Oryza sativa LOC_Os03g59700 Peptidyl-prolyl cis-trans isomerase

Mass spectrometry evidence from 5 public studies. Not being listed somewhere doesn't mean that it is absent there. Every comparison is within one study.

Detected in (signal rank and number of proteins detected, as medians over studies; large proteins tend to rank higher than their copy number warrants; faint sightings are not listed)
- cultured cells  no. 540 of 1900 (1 study)
- leaf (Oryza sativa with Magnaporthe oryzae)  no. 1100 of 2300 (1 study)
- leaf  no. 2500 of 6200 (3 studies, 1100 to 3000)
- shoot  no. 2700 of 4300 (1 study)
- shoot (Oryza sativa with Rhizoctonia solani)  no. 2700 of 4300 (1 study)